## Effect of riluzole on proteins co-purifying with FLAG-tagged POLR3B R103H in human HEK293 cells

POLR3B R103H, a variant that causes POLR3-related leukodystrophy, binds other RNA polymerase III subunits poorly, which hinders assembly of the enzyme. HEK293 cells transiently expressing FLAG-tagged POLR3B R103H were treated with 12.5 µM riluzole or DMSO vehicle for 20 h, and anti-FLAG pull-downs were compared. Riluzole is an approved ALS drug that limits glutamate release and blocks sodium channels.

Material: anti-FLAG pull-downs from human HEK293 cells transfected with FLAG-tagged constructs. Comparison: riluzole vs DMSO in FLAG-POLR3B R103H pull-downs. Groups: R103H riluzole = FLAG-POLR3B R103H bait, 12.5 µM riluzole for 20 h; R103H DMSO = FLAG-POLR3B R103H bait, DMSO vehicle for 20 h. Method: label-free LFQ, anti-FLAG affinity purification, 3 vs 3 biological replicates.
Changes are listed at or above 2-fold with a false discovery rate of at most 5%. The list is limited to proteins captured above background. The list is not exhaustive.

Of 701 proteins tested, 5 were higher and 1 lower in “R103H riluzole” than in “R103H DMSO”.

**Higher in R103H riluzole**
Gene,Protein,Fold change,Same direction in
POLR1D,DNA-directed RNA polymerases I and III subunit RPAC2,2.5x,3/3
GPN3,GPN-loop GTPase 3,2.4x,3/3
TUBA1C,Tubulin alpha-1C chain,2.3x,3/3
PDRG1,p53 and DNA damage-regulated protein 1,2.2x,3/3
DNAAF10,Dynein axonemal assembly factor 10,2x,3/3

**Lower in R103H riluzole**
Symbol,Description,Fold change,Same direction in
PSMA2,Proteasome subunit alpha type-2,2.3x,3/3

Few proteins pass the significance test, and the changes are modest. More of the Pol III subunit POLR1D, the assembly GTPase GPN3, and the PAQosome-associated proteins PDRG1 and DNAAF10 co-purify with the mutant bait after riluzole. These are components of the Pol III assembly pathway, which fits a partial restoration of assembly.